Title: Mediator of RNA polymerase II transcription subunit 13 (Med13), Rattus norvegicus [F1LXU0]

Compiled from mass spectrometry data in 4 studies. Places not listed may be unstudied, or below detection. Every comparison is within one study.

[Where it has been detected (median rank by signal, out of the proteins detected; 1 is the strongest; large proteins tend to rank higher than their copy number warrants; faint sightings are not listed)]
- cultured neuronal cells	rank 1200 of 6300 (1 study)
- R28 cells	rank 2600 of 4200 (1 study)
- INS-1E cells	rank 6200 of 10000 (1 study)

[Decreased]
- thapsigargin 200 nM (16 h) vs untreated [rat INS-1E insulinoma cells]: 1.7-fold (n=2)

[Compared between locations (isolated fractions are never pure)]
- membrane fraction vs total lysate [Rattus norvegicus INS-1E cells]: 2-fold higher (n=3)